Title: ubiquitinyl hydrolase 1 (ATXN3) in Sus scrofa

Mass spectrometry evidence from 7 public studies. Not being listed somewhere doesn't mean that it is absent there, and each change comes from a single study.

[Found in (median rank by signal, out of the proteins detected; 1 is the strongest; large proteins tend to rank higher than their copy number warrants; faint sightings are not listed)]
* granulosa cells | #1600 of 4300 (1 study)
* pancreatic ductal organoids | #2400 of 8300 (1 study)
* endometrium | #2700 of 5100 (1 study)
* pituitary gland | #3000 of 6400 (1 study)
* longissimus dorsi muscle | #3400 of 5100 (1 study)
* pancreas | #4000 of 6900 (1 study)
* lung | #3900 of 6100 (1 study)